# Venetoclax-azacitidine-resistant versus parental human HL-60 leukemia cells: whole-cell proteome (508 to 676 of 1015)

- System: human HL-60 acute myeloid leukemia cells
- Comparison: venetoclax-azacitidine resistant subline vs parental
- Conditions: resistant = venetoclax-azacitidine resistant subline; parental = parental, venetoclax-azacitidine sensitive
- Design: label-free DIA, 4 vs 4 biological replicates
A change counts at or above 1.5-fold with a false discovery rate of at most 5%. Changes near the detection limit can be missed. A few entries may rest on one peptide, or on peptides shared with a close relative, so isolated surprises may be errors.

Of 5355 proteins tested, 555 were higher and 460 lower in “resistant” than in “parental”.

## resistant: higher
gene_name	name	fold_change	replicates_agreeing
SEC24A	Protein transport protein Sec24A	2x	4/4
CASTOR2/CASTOR1	Cytosolic arginine sensor for mTORC1 subunit 2	2x	4/4
USP28	Ubiquitin carboxyl-terminal hydrolase 28	2x	4/4
IER3IP1	Immediate early response 3-interacting protein 1	2x	4/4
AKR1A1	Aldo-keto reductase family 1 member A1	1.9x	4/4
PEX11B	Peroxisomal membrane protein 11B	1.9x	4/4
SLC2A3	Solute carrier family 2, facilitated glucose transporter member 3	1.9x	4/4
ACADM	Medium-chain specific acyl-CoA dehydrogenase, mitochondrial	1.9x	4/4
ACADVL	Very long-chain specific acyl-CoA dehydrogenase, mitochondrial	1.9x	4/4
SDSL	Serine dehydratase-like	1.9x	4/4
CD63	CD63 antigen	1.9x	4/4
DNPEP	Aspartyl aminopeptidase	1.9x	4/4
ARL8B	ADP-ribosylation factor-like protein 8B	1.9x	4/4
NUCB1	Nucleobindin-1	1.9x	4/4
PIP5K1A	Phosphatidylinositol 4-phosphate 5-kinase type-1 alpha	1.9x	4/4
PDCD4	Programmed cell death protein 4	1.9x	4/4
PRDX5	Peroxiredoxin-5, mitochondrial	1.9x	4/4
CTPS2	CTP synthase 2	1.9x	4/4
GGH	Gamma-glutamyl hydrolase	1.9x	4/4
MMUT	Methylmalonyl-CoA mutase, mitochondrial	1.9x	4/4
CPT2	Carnitine O-palmitoyltransferase 2, mitochondrial	1.9x	4/4
SRGN	Serglycin	1.9x	4/4
CAMK2G	Calcium/calmodulin-dependent protein kinase type II subunit gamma	1.9x	4/4
LGALSL	Galectin-related protein	1.9x	4/4
PRKRA	Interferon-inducible double-stranded RNA-dependent protein kinase activator A	1.9x	4/4
ABHD14B	Putative protein-lysine deacylase ABHD14B	1.9x	4/4
EVL	Ena/VASP-like protein	1.9x	4/4
PRKCA	Protein kinase C alpha type	1.9x	4/4
HEXB	Beta-hexosaminidase subunit beta	1.9x	4/4
RAB43	Ras-related protein Rab-43	1.9x	4/4
BASP1	Brain acid soluble protein 1	1.9x	4/4
PLOD1	Procollagen-lysine,2-oxoglutarate 5-dioxygenase 1	1.9x	4/4
SNX9	Sorting nexin-9	1.9x	4/4
TAP1	Antigen peptide transporter 1	1.9x	4/4
PDIA6	Protein disulfide-isomerase A6	1.9x	4/4
TALDO1	Transaldolase	1.9x	4/4
RAB22A	Ras-related protein Rab-22A	1.9x	4/4
GSDMD	Gasdermin-D	1.9x	4/4
CHPT1	Cholinephosphotransferase 1	1.9x	4/4
PLGRKT	Plasminogen receptor (KT)	1.9x	4/4
PYGL	Glycogen phosphorylase, liver form	1.9x	4/4
PLCG2	1-phosphatidylinositol 4,5-bisphosphate phosphodiesterase gamma-2	1.9x	4/4
KTN1	Kinectin	1.9x	4/4
CYBC1	Cytochrome b-245 chaperone 1	1.9x	4/4
TRIP10	Cdc42-interacting protein 4	1.9x	4/4
TIGAR	Fructose-2,6-bisphosphatase TIGAR	1.9x	4/4
NFS1	Cysteine desulfurase	1.8x	4/4
P4HB	Protein disulfide-isomerase	1.8x	4/4
STAT2	Signal transducer and activator of transcription 2	1.8x	4/4
MECR	Enoyl-[acyl-carrier-protein] reductase, mitochondrial	1.8x	4/4
SARS2	Serine--tRNA ligase, mitochondrial	1.8x	4/4
ADSS1	Adenylosuccinate synthetase isozyme 1	1.8x	4/4
ACOT9	Acyl-coenzyme A thioesterase 9, mitochondrial	1.8x	4/4
GLA	Alpha-galactosidase A	1.8x	4/4
RALGAPA1	Ral GTPase-activating protein subunit alpha-1	1.8x	4/4
OGDH	2-oxoglutarate dehydrogenase complex component E1	1.8x	4/4
HEBP2	Heme-binding protein 2	1.8x	4/4
POGZ	Pogo transposable element with ZNF domain	1.8x	4/4
ERCC8	DNA excision repair protein ERCC-8	1.8x	4/4
SPRYD4	SPRY domain-containing protein 4	1.8x	4/4
SLC25A1	Tricarboxylate transport protein, mitochondrial	1.8x	4/4
MMAB	Corrinoid adenosyltransferase MMAB	1.8x	4/4
MICU1	Calcium uptake protein 1, mitochondrial	1.8x	4/4
SDF2L1	Stromal cell-derived factor 2-like protein 1	1.8x	4/4
PHPT1	14 kDa phosphohistidine phosphatase	1.8x	4/4
SNX2	Sorting nexin-2	1.8x	4/4
PLCB2	1-phosphatidylinositol 4,5-bisphosphate phosphodiesterase beta-2	1.8x	4/4
COQ6	Ubiquinone biosynthesis monooxygenase COQ6, mitochondrial	1.8x	4/4
LYRM7	Complex III assembly factor LYRM7	1.8x	4/4
FSD1L	FSD1-like protein	1.8x	4/4
BCS1L	Mitochondrial chaperone BCS1	1.8x	4/4
PDE4DIP	Myomegalin	1.8x	4/4
PGD	6-phosphogluconate dehydrogenase, decarboxylating	1.8x	4/4
HSDL1	Inactive hydroxysteroid dehydrogenase-like protein 1	1.8x	4/4
TRIP12	E3 ubiquitin-protein ligase TRIP12	1.8x	3/3
RNF213	E3 ubiquitin-protein ligase RNF213	1.8x	4/4
HDGFL2	Hepatoma-derived growth factor-related protein 2	1.8x	4/4
BCKDHB	2-oxoisovalerate dehydrogenase subunit beta, mitochondrial	1.8x	4/4
SERPINB1	Leukocyte elastase inhibitor	1.8x	4/4
ATG5	Autophagy protein 5	1.8x	4/4
SVIL	Supervillin	1.8x	4/4
PRKCH/PRKCE	Protein kinase C eta type	1.8x	4/4
HADHA	Trifunctional enzyme subunit alpha, mitochondrial	1.8x	4/4
DHRS4	Dehydrogenase/reductase SDR family member 4	1.8x	4/4

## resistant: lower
gene_name	protein	fold_change	replicates_agreeing
OGFOD1	Prolyl 3-hydroxylase OGFOD1	1.8x	4/4
AGO3	Protein argonaute-3	1.8x	4/4
DNMT1	DNA (cytosine-5)-methyltransferase 1	1.8x	4/4
DCAF1	DDB1- and CUL4-associated factor 1	1.8x	4/4
MAP7	Ensconsin	1.8x	3/3
PSPH	Phosphoserine phosphatase	1.8x	4/4
HOXD13	Homeobox protein Hox-D13	1.8x	4/4
TIMP1	Metalloproteinase inhibitor 1	1.8x	4/4
ZNF592	Zinc finger protein 592	1.8x	2/2
SERF2	Small EDRK-rich factor 2	1.8x	4/4
TXLNG	Gamma-taxilin	1.8x	4/4
ZFAND5	AN1-type zinc finger protein 5	1.8x	4/4
ITGA5	Integrin alpha-5	1.8x	4/4
POMP	Proteasome maturation protein	1.8x	4/4
ARHGEF2	Rho guanine nucleotide exchange factor 2	1.8x	4/4
ANKLE2	Ankyrin repeat and LEM domain-containing protein 2	1.8x	4/4
EIF2D	Eukaryotic translation initiation factor 2D	1.8x	4/4
RAVER2	Ribonucleoprotein PTB-binding 2	1.8x	4/4
TWNK	Twinkle mtDNA helicase	1.8x	4/4
SPN	Leukosialin	1.8x	4/4
NFATC3	Nuclear factor of activated T-cells, cytoplasmic 3	1.8x	4/4
C2orf49	Ashwin	1.8x	4/4
MTR	Methionine synthase	1.8x	4/4
TAGLN2	Transgelin-2	1.8x	4/4
MSL2	E3 ubiquitin-protein ligase MSL2	1.8x	4/4
SLBP	Histone RNA hairpin-binding protein	1.8x	4/4
BRD2	Bromodomain-containing protein 2	1.8x	2/2
SCO2	Protein SCO2 homolog, mitochondrial	1.8x	4/4
DUSP23	Dual specificity protein phosphatase 23	1.8x	4/4
TSPAN3	Tetraspanin-3	1.8x	4/4
UBR1	E3 ubiquitin-protein ligase UBR1	1.8x	4/4
FBXW9	F-box/WD repeat-containing protein 9	1.8x	4/4
GLUL	Glutamine synthetase	1.8x	4/4
GRSF1	G-rich sequence factor 1	1.8x	4/4
RGS14	Regulator of G-protein signaling 14	1.8x	4/4
RUNX2	Runt-related transcription factor 2	1.8x	4/4
ZNF706	Zinc finger protein 706	1.8x	4/4
TSR3	18S rRNA aminocarboxypropyltransferase	1.8x	4/4
GFAP	Glial fibrillary acidic protein	1.8x	4/4
TERF2IP	Telomeric repeat-binding factor 2-interacting protein 1	1.8x	4/4
MAPK14	Mitogen-activated protein kinase 14	1.8x	4/4
TAB2	TGF-beta-activated kinase 1 and MAP3K7-binding protein 2	1.8x	4/4
DIS3	Exosome complex exonuclease RRP44	1.8x	4/4
C8orf33	UPF0488 protein C8orf33	1.8x	4/4
FAM133B/FAM133A	Protein FAM133B	1.8x	4/4
NOPCHAP1	NOP protein chaperone 1	1.8x	4/4
RAB7B	Ras-related protein Rab-7b	1.8x	2/2
TSC22D4	TSC22 domain family protein 4	1.8x	4/4
ANKRD27	Ankyrin repeat domain-containing protein 27	1.7x	4/4
LIN7C	Protein lin-7 homolog C	1.7x	4/4
MRFAP1	MORF4 family-associated protein 1	1.7x	4/4
IGFBP2	Insulin-like growth factor-binding protein 2	1.7x	4/4
ZDHHC20	Palmitoyltransferase ZDHHC20	1.7x	4/4
EIF4E2	Eukaryotic translation initiation factor 4E type 2	1.7x	4/4
AARS1	Alanine--tRNA ligase, cytoplasmic	1.7x	4/4
KIF21B	Kinesin-like protein KIF21B	1.7x	4/4
GTF3A	Transcription factor IIIA	1.7x	4/4
DCK	Deoxycytidine kinase	1.7x	4/4
PANK1	Pantothenate kinase 1	1.7x	3/3
MYL6B	Myosin light chain 6B	1.7x	4/4
PAICS	Bifunctional phosphoribosylaminoimidazole carboxylase/phosphoribosylaminoimidazole succinocarboxamide synthetase	1.7x	4/4
SPIN4	Spindlin-4	1.7x	4/4
CEP170	Centrosomal protein of 170 kDa	1.7x	4/4
NOB1	RNA-binding protein NOB1	1.7x	4/4
NEIL3	Endonuclease 8-like 3	1.7x	4/4
TIPIN	TIMELESS-interacting protein	1.7x	4/4
PSAT1	Phosphoserine aminotransferase	1.7x	4/4
APOBEC3C	DNA dC->dU-editing enzyme APOBEC-3C	1.7x	4/4
PROSER1	Proline and serine-rich protein 1	1.7x	4/4
MBNL1	Muscleblind-like protein 1	1.7x	4/4
ADD2	Beta-adducin	1.7x	4/4
POLR1G	DNA-directed RNA polymerase I subunit RPA34	1.7x	4/4
UBAP2L	Ubiquitin-associated protein 2-like	1.7x	4/4
PIAS1	E3 SUMO-protein ligase PIAS1	1.7x	4/4
WWP2	NEDD4-like E3 ubiquitin-protein ligase WWP2	1.7x	4/4
CMIP	C-Maf-inducing protein	1.7x	4/4
TRPC4AP	Short transient receptor potential channel 4-associated protein	1.7x	4/4
ARK2N	Protein ARK2N	1.7x	4/4
MAD2L1	Mitotic spindle assembly checkpoint protein MAD2A	1.7x	4/4
VAPA	Vesicle-associated membrane protein-associated protein A	1.7x	4/4
POLR3D	DNA-directed RNA polymerase III subunit RPC4	1.7x	4/4
PRR12	Proline-rich protein 12	1.7x	4/4
C15orf39	Uncharacterized protein C15orf39	1.7x	4/4
CLNS1A	Methylosome subunit pICln	1.7x	4/4
ASF1A	Histone chaperone ASF1A	1.7x	4/4